## Protein composition of cerebrospinal fluid from aged wild-type mice [1-306 of 1836]

Cerebrospinal fluid was drawn from the cisterna magna of 21.5-month-old wild-type mice fed a control diet. These mice are the non-transgenic controls in a study of the APPPS1 amyloid model and BACE1 inhibition. CSF carries proteins filtered from blood plasma and proteins secreted by the choroid plexus, brain cells and meninges.

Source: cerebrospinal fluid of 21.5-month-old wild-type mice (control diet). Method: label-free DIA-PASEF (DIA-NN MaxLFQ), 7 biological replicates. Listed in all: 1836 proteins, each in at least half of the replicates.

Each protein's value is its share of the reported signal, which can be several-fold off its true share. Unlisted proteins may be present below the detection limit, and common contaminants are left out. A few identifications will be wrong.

Alb Albumin — 56000 ppm
Ttr Transthyretin — 33000 ppm
Tf Serotransferrin — 26000 ppm
Ighg2b Immunoglobulin heavy constant gamma 2B — 24000 ppm
Cst3 Cystatin-C — 22000 ppm
Ltf Lactotransferrin — 20000 ppm
Clu Clusterin — 16000 ppm
Hpx Hemopexin — 15000 ppm
Apod Apolipoprotein D — 15000 ppm
Apoe Apolipoprotein E — 14000 ppm
Enpp2 Autotaxin — 14000 ppm
Apoa1 Apolipoprotein A-I — 14000 ppm
Cp Ceruloplasmin — 13000 ppm
Chgb Secretogranin-1 — 8400 ppm
Sparcl1 SPARC-like protein 1 — 7200 ppm
Ptgds Prostaglandin-H2 D-isomerase — 6900 ppm
Hexb Beta-hexosaminidase subunit beta — 6600 ppm
Vtn Vitronectin — 6500 ppm
Serpinc1 Antithrombin-III — 6500 ppm
Gc Vitamin D-binding protein — 6400 ppm
Ahsg Alpha-2-HS-glycoprotein — 6300 ppm
Aplp1 Amyloid beta precursor like protein 1 — 6300 ppm
Hp Haptoglobin — 6000 ppm
Igkc Immunoglobulin kappa constant — 5800 ppm
Chga Chromogranin-A — 5800 ppm
Agt Angiotensinogen — 5800 ppm
Ighg2c Immunoglobulin heavy constant gamma 2C — 5700 ppm
Scg5 Neuroendocrine protein 7B2 — 5400 ppm
Pzp Pregnancy zone protein — 5300 ppm
C3 Complement C3 — 5300 ppm
App Amyloid-beta precursor protein — 5200 ppm
Kng1 Kininogen-1 — 5100 ppm
Ighm Immunoglobulin heavy constant mu — 5100 ppm
Serpina1a/Serpina1c Alpha-1-antitrypsin 1-1 — 4700 ppm
Hrg Histidine-rich glycoprotein — 4700 ppm
Igkv10-96 Immunoglobulin kappa variable 10-96 — 4500 ppm
Pkm Pyruvate kinase PKM — 4500 ppm
A2m Alpha-2-macroglobulin-P — 4500 ppm
Serpina6 Corticosteroid-binding globulin — 4400 ppm
Serpina1e Alpha-1-antitrypsin 1-5 — 4400 ppm
Gsn Gelsolin — 4300 ppm
Serpina1b Alpha-1-antitrypsin 1-2 — 4200 ppm
Psap Prosaposin — 4200 ppm
Pcsk1n ProSAAS — 4200 ppm
Cfd Complement factor D — 4100 ppm
Sod1 Superoxide dismutase [Cu-Zn] — 4100 ppm
Cfh Complement factor H — 4100 ppm
Ces1c Carboxylesterase 1C — 4000 ppm
Apoh Beta-2-glycoprotein 1 — 3900 ppm
Plg Plasminogen — 3800 ppm
Fga Fibrinogen alpha chain — 3700 ppm
Lyz2 Lysozyme C-2 — 3700 ppm
Bcan Brevican core protein — 3600 ppm
C4b Complement C4-B — 3600 ppm
Serpina1d Alpha-1-antitrypsin 1-4 — 3600 ppm
Scg2 Secretogranin-2 — 3500 ppm
B2m Beta-2-microglobulin — 3500 ppm
Cdh2 Cadherin-2 — 3300 ppm
Mdh1 Malate dehydrogenase, cytoplasmic — 3200 ppm
Gpr37l1 G-protein coupled receptor 37-like 1 — 3100 ppm
Ppia Peptidyl-prolyl cis-trans isomerase A — 3000 ppm
Ctsb Cathepsin B — 3000 ppm
Vgf Neurosecretory protein VGF — 2900 ppm
Fn1 Fibronectin — 2900 ppm
Ckb Creatine kinase B-type — 2900 ppm
Serpina3k Serine protease inhibitor A3K — 2900 ppm
Cntn1 Contactin-1 — 2800 ppm
Igfbp2 Insulin-like growth factor-binding protein 2 — 2800 ppm
Pvalb Parvalbumin alpha — 2800 ppm
Ly6h Lymphocyte antigen 6H — 2800 ppm
Krt19/Krt15/Krt14/… Keratin, type I cytoskeletal 19 — 2800 ppm, found in 6 of 7
Fetub Fetuin-B — 2800 ppm
Fbln1 Fibulin-1 — 2800 ppm
Pltp Phospholipid transfer protein — 2700 ppm
Igkv6-17 Immunoglobulin kappa chain variable 6-17 — 2600 ppm
Lsamp Limbic system-associated membrane protein — 2600 ppm
Mb Myoglobin — 2600 ppm
Ncam1 Neural cell adhesion molecule 1 — 2500 ppm
Pianp PILR alpha-associated neural protein — 2500 ppm
Ctss Cathepsin S — 2500 ppm
Rps27a Ubiquitin-ribosomal protein eS31 fusion protein — 2500 ppm
Ntm Neurotrimin — 2500 ppm
Npc2 NPC intracellular cholesterol transporter 2 — 2500 ppm
Scg3 Secretogranin-3 — 2500 ppm
Mug1 Murinoglobulin-1 — 2500 ppm
Ctsd Cathepsin D — 2500 ppm
Prnp Major prion protein — 2500 ppm
F2 Prothrombin — 2400 ppm
Dkk3 Dickkopf-related protein 3 — 2400 ppm
Apoa4 Apolipoprotein A-IV — 2400 ppm
Azgp1 Zinc-alpha-2-glycoprotein — 2300 ppm
Ca3 Carbonic anhydrase 3 — 2300 ppm
Serpina3n Serine protease inhibitor A3N — 2300 ppm
Selenop Selenoprotein P — 2300 ppm
Jchain Immunoglobulin J chain — 2300 ppm
Gapdh Glyceraldehyde-3-phosphate dehydrogenase — 2300 ppm
Sparc SPARC — 2200 ppm
Rbp4 Retinol-binding protein 4 — 2100 ppm
Fgb Fibrinogen beta chain — 2100 ppm
Cfi Complement factor I — 2100 ppm
Efemp1 EGF-containing fibulin-like extracellular matrix protein 1 — 2100 ppm
Serpinf1 Pigment epithelium-derived factor — 2100 ppm
Cfb Complement factor B — 2100 ppm
Ccn3 CCN family member 3 — 2100 ppm
Ighv1-82 Immunoglobulin heavy variable 1-82 — 1900 ppm
Pik3ip1 Phosphoinositide-3-kinase-interacting protein 1 — 1900 ppm
Actb/Actg1 Actin, cytoplasmic 1 — 1900 ppm
Omg Oligodendrocyte-myelin glycoprotein — 1900 ppm
Ptprz1 Receptor-type tyrosine-protein phosphatase zeta — 1900 ppm
Penk Proenkephalin-A — 1900 ppm
Nbl1 Neuroblastoma suppressor of tumorigenicity 1 — 1900 ppm
Serpinf2 Alpha-2-antiplasmin — 1900 ppm
Csf1r Macrophage colony-stimulating factor 1 receptor — 1800 ppm
Igfbp6 Insulin-like growth factor-binding protein 6 — 1800 ppm
Eef1a1/Eef1a2 Elongation factor 1-alpha 1 — 1800 ppm
Pcolce Procollagen C-endopeptidase enhancer 1 — 1800 ppm
Serping1 Plasma protease C1 inhibitor — 1800 ppm
Sorcs3 VPS10 domain-containing receptor SorCS3 — 1700 ppm
Afm Afamin — 1700 ppm
Aldoa Fructose-bisphosphate aldolase A — 1700 ppm
Nrcam Neuronal cell adhesion molecule — 1700 ppm
Ighg3 Immunoglobulin heavy constant gamma 3 — 1600 ppm
Ldha L-lactate dehydrogenase A chain — 1600 ppm
Ighg1 Ig gamma-1 chain C region, membrane-bound form — 1600 ppm
Lrg1 Leucine-rich HEV glycoprotein — 1600 ppm
Got1 Aspartate aminotransferase, cytoplasmic — 1600 ppm
Opcml Opioid-binding protein/cell adhesion molecule-like — 1600 ppm
Igfbp3 Insulin-like growth factor-binding protein 3 — 1600 ppm
Cpq Carboxypeptidase Q — 1600 ppm
Gm2a Ganglioside GM2 activator — 1600 ppm
Pmch Pro-MCH — 1500 ppm
Pam Peptidyl-glycine alpha-amidating monooxygenase — 1500 ppm
Inhca Inhibitor of carbonic anhydrase — 1500 ppm
Pla2g7 Platelet-activating factor acetylhydrolase — 1500 ppm
Ctsz Cathepsin Z — 1400 ppm
F12 Coagulation factor XII — 1400 ppm
Thy1 Thy-1 membrane glycoprotein — 1400 ppm
Epdr1 Mammalian ependymin-related protein 1 — 1400 ppm
Ctsl Procathepsin L — 1400 ppm
Nell2 Protein kinase C-binding protein NELL2 — 1400 ppm
Ambp Protein AMBP — 1400 ppm
Clstn1 Calsyntenin-1 — 1400 ppm
Fgg Fibrinogen gamma chain — 1300 ppm
Actbl2 Beta-actin-like protein 2 — 1300 ppm, found in 6 of 7
Pgam2 Phosphoglycerate mutase 2 — 1300 ppm
Ogn Mimecan — 1300 ppm
Sez6l2 Seizure 6-like protein 2 — 1300 ppm
Pgk2/Pgk1 Phosphoglycerate kinase 2 — 1300 ppm
Igfbp7 Insulin-like growth factor-binding protein 7 — 1300 ppm
C1qb Complement C1q subcomponent subunit B — 1200 ppm
Ighv1-76 Immunoglobulin heavy variable 1-76 — 1200 ppm
Qsox1 Sulfhydryl oxidase 1 — 1200 ppm
Serpind1 Heparin cofactor 2 — 1200 ppm
Timp2 Metalloproteinase inhibitor 2 — 1200 ppm
Eno3 Beta-enolase — 1200 ppm
Ca2 Carbonic anhydrase 2 — 1200 ppm
Il1rap Interleukin-1 receptor accessory protein — 1200 ppm
Pebp1 Phosphatidylethanolamine-binding protein 1 — 1200 ppm
Gpr37 Prosaposin receptor GPR37 — 1200 ppm
C1qc Complement C1q subcomponent subunit C — 1200 ppm
Ecm1 Extracellular matrix protein 1 — 1200 ppm
Pgk1 Phosphoglycerate kinase 1 — 1100 ppm
Aplp2 Amyloid beta precursor like protein 2 — 1100 ppm
Spon1 Spondin-1 — 1100 ppm
Cpe Carboxypeptidase E — 1100 ppm
Tpi1 Triosephosphate isomerase — 1100 ppm
Gstm1 Glutathione S-transferase Mu 1 — 1100 ppm
Crtac1 Cartilage acidic protein 1 — 1100 ppm
Cntn2 Contactin-2 — 1100 ppm
Fam3c Protein FAM3C — 1000 ppm
Nptxr Neuronal pentraxin receptor — 1000 ppm
Sema7a Semaphorin-7A — 1000 ppm
Sod3 Extracellular superoxide dismutase [Cu-Zn] — 1000 ppm
Gfra2 GDNF family receptor alpha-2 — 1000 ppm
Chi3l1 Chitinase-3-like protein 1 — 980 ppm
Fbln5 Fibulin-5 — 980 ppm
Aldh1a1 Aldehyde dehydrogenase 1A1 — 960 ppm
Relt Tumor necrosis factor receptor superfamily member 19L — 960 ppm
Mup3 Major urinary protein 3 — 950 ppm
Ldhb L-lactate dehydrogenase B chain — 940 ppm
Serpini1 Neuroserpin — 930 ppm
Dsg2 Desmoglein-2 — 930 ppm
B4gat1 Beta-1,4-glucuronyltransferase 1 — 890 ppm
Lum Lumican — 890 ppm
Wfdc18 WAP four-disulfide core domain protein 18 — 880 ppm
Scrg1 Scrapie-responsive protein 1 — 880 ppm
Pglyrp1 Peptidoglycan recognition protein 1 — 870 ppm
Cadm4 Cell adhesion molecule 4 — 870 ppm
Actg2 Actin, gamma-enteric smooth muscle — 870 ppm
Krt8/Krt77/Krt79/… Keratin, type II cytoskeletal 8 — 870 ppm
Pmm2 Phosphomannomutase 2 — 860 ppm
Vstm2a V-set and transmembrane domain-containing protein 2A — 850 ppm
Prg4 Proteoglycan 4 — 850 ppm
Enpp5 Ectonucleotide pyrophosphatase/phosphodiesterase family member 5 — 840 ppm
Reln Reelin — 840 ppm
Mup2 Major urinary protein 2 — 830 ppm
Sirpa Tyrosine-protein phosphatase non-receptor type substrate 1 — 820 ppm
Dsp Desmoplakin — 820 ppm
Gpi Glucose-6-phosphate isomerase — 810 ppm
Fabp3 Fatty acid-binding protein, heart — 780 ppm
Ace Angiotensin-converting enzyme — 780 ppm
Mif Macrophage migration inhibitory factor — 780 ppm
C8a Complement component C8 alpha chain — 770 ppm
Fstl1 Follistatin-related protein 1 — 760 ppm
Arhgdia Rho GDP-dissociation inhibitor 1 — 750 ppm
Igf2 Insulin-like growth factor 2 — 750 ppm
Itih2 Inter-alpha-trypsin inhibitor heavy chain H2 — 740 ppm
Prdx6 Peroxiredoxin-6 — 740 ppm
Aebp1 Adipocyte enhancer-binding protein 1 — 740 ppm
Man2b1 Lysosomal alpha-mannosidase — 740 ppm
Wfdc2 WAP four-disulfide core domain protein 2 — 740 ppm
Ces1b Carboxylic ester hydrolase — 730 ppm
Chl1 Neural cell adhesion molecule L1-like protein — 720 ppm
Cdh13 Cadherin-13 — 710 ppm
Igkv4-59 Immunoglobulin kappa chain variable 4-70 — 710 ppm
Isyna1 Inositol-3-phosphate synthase 1 — 710 ppm
Pld3 5'-3' exonuclease PLD3 — 700 ppm
Calr Calreticulin — 700 ppm
Eno1 Alpha-enolase — 700 ppm
Myoc Myocilin — 700 ppm
Col1a1 Collagen alpha-1(I) chain — 700 ppm
Igkv12-44 Immunoglobulin kappa variable 12-44 — 690 ppm
Myo1d Unconventional myosin-Id — 690 ppm, found in 5 of 7
Fth1 Ferritin heavy chain — 680 ppm
Ak1 Adenylate kinase isoenzyme 1 — 670 ppm
Igdcc4 Immunoglobulin superfamily DCC subclass member 4 — 670 ppm
Ptn Pleiotrophin — 670 ppm
Nptx1 Neuronal pentraxin-1 — 670 ppm
C1qa Complement C1q subcomponent subunit A — 660 ppm
Gpx3 Glutathione peroxidase 3 — 650 ppm
C2 Complement C2 — 650 ppm
Man1a1 Mannosyl-oligosaccharide 1,2-alpha-mannosidase IA — 650 ppm
Set Protein SET — 640 ppm
Ptprn2 Receptor-type tyrosine-protein phosphatase N2 — 640 ppm
Nptn Neuroplastin — 630 ppm
Col1a2 Collagen alpha-2(I) chain — 630 ppm
Fgfr1 Fibroblast growth factor receptor 1 — 620 ppm
Spock2 Testican-2 — 620 ppm
Lfng Beta-1,3-N-acetylglucosaminyltransferase lunatic fringe — 610 ppm
Selenbp1 Methanethiol oxidase — 610 ppm
Extl2 Exostosin-like 2 — 600 ppm
Cacna2d1 Voltage-dependent calcium channel subunit alpha-2/delta-1 — 600 ppm
Ltbp4 Latent-transforming growth factor beta-binding protein 4 — 600 ppm
Fabp4 Fatty acid-binding protein, adipocyte — 600 ppm
Tnfrsf21 Tumor necrosis factor receptor superfamily member 21 — 600 ppm
Nucb1 Nucleobindin-1 — 600 ppm
Efnb3 Ephrin-B3 — 600 ppm
Trh Pro-thyrotropin-releasing hormone — 590 ppm, found in 6 of 7
Eno2 Gamma-enolase — 580 ppm
Hspa8 Heat shock cognate 71 kDa protein — 580 ppm
Ighv1-74 Immunoglobulin heavy variable V1-74 — 580 ppm
Lyve1 Lymphatic vessel endothelial hyaluronic acid receptor 1 — 570 ppm
Orm1 Alpha-1-acid glycoprotein 1 — 570 ppm
Ywhaz 14-3-3 protein zeta/delta — 570 ppm
Cpb2 Carboxypeptidase B2 — 570 ppm
Akr1b1 Aldo-keto reductase family 1 member B1 — 560 ppm
Igha Immunoglobulin heavy constant alpha — 560 ppm
Igkv17-121 Immunoglobulin kappa variable 17-127 — 550 ppm, found in 6 of 7
Aamdc Mth938 domain-containing protein — 550 ppm
Prdx2 Peroxiredoxin-2 — 540 ppm
Pros1 Vitamin K-dependent protein S — 540 ppm
Atp6ap1 V-type proton ATPase subunit S1 — 530 ppm
Iglv1 Immunoglobulin lambda variable 1 — 520 ppm
Mfge8 Lactadherin — 520 ppm
Lgals3bp Galectin-3-binding protein — 520 ppm
Lamp1 Lysosome-associated membrane glycoprotein 1 — 520 ppm
Gpld1 Phosphatidylinositol-glycan-specific phospholipase D — 520 ppm
Prrt3 Proline-rich transmembrane protein 3 — 510 ppm
Fmod Fibromodulin — 510 ppm
Sez6l Seizure 6-like protein — 500 ppm
Efemp2 EGF-containing fibulin-like extracellular matrix protein 2 — 500 ppm
Rnase4 Ribonuclease 4 — 500 ppm
Tgfbi Transforming growth factor-beta-induced protein ig-h3 — 500 ppm
Hspg2 Basement membrane-specific heparan sulfate proteoglycan core protein — 490 ppm
Kng2 Bradykinin — 490 ppm
Pdxk Pyridoxal kinase — 490 ppm
Aldoc Fructose-bisphosphate aldolase C — 480 ppm
C4bpa C4b-binding protein — 480 ppm
Ighv5-16 Immunoglobulin heavy variable 5-16 — 480 ppm
Grn Progranulin — 480 ppm
Nfasc Neurofascin — 480 ppm
Adgrl1 Adhesion G protein-coupled receptor L1 — 480 ppm
Cgref1 Cell growth regulator with EF hand domain protein 1 — 480 ppm
Anxa5 Annexin A5 — 480 ppm
Cx3cl1 Fractalkine — 480 ppm
Glul Glutamine synthetase — 470 ppm
Igfbp4 Insulin-like growth factor-binding protein 4 — 470 ppm
Ctla2a Protein CTLA-2-alpha — 470 ppm
Lag3 Lymphocyte activation gene 3 protein — 470 ppm
Nrxn3 Neurexin-3 — 470 ppm
Clec3b Tetranectin — 470 ppm
Lgals1 Galectin-1 — 460 ppm
Klkb1 Plasma kallikrein — 460 ppm
Idh1 Isocitrate dehydrogenase [NADP] cytoplasmic — 460 ppm
H2bc7/H2bc14/H2bc3/… Histone H2B type 1-F/J/L — 460 ppm
Itih4 Inter alpha-trypsin inhibitor, heavy chain 4 — 460 ppm
Basp1 Brain acid soluble protein 1 — 460 ppm
Dner Delta and Notch-like epidermal growth factor-related receptor — 460 ppm
Lrp1 Prolow-density lipoprotein receptor-related protein 1 — 450 ppm
Tcn2 Transcobalamin-2 — 450 ppm
Calb1 Calbindin — 450 ppm
Itih3 Inter-alpha-trypsin inhibitor heavy chain H3 — 450 ppm
Gpc1 Glypican-1 — 450 ppm
Agrn Agrin — 450 ppm
Pglyrp2 N-acetylmuramoyl-L-alanine amidase — 440 ppm
F5 Coagulation factor V — 440 ppm

Plasma-derived proteins such as albumin, serotransferrin, immunoglobulins, hemopexin and apolipoprotein A-I rank alongside brain-derived ones, including transthyretin from the choroid plexus, cystatin C, prostaglandin D synthase, apolipoprotein D, autotaxin and the chromogranins.